Title: OmpA family protein (PP_1128) in Pseudomonas putida

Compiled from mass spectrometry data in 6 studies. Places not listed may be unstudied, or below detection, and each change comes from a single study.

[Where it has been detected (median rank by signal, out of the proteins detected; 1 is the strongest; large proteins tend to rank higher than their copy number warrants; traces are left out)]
  cultured cells; #1300 of 2600 (5 studies, 850 to 1500)

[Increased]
  L-malate added to D-alanine vs D-alanine alone [engineered Pseudomonas putida KT2440 strain grown in M9 minimal medium]: 8.5-fold (n=3)
  50 uM PQQ vs DMSO, start-phase culture [Pseudomonas putida KT2440 cells]: 2.5-fold (n=4)

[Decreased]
  acetate vs glucose as carbon source [Pseudomonas putida KT2440 wild-type strain cultures]: 14-fold (n=3)
  glucose with acetate vs glucose alone [Pseudomonas putida KT2440 wild-type strain cultures]: 3.2-fold (n=3)